Protein rogdi homolog (rogdi) in Danio rerio [Q7ZVT5]

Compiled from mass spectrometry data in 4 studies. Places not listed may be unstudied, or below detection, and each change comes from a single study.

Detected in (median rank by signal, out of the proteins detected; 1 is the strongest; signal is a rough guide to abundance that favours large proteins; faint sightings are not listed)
- retina	rank 110 of 1300 (1 study)
- brain	rank 290 of 800 (1 study)
- larva	rank 2800 of 6000 (1 study)
- PAC2 cells	rank 4000 of 6400 (1 study)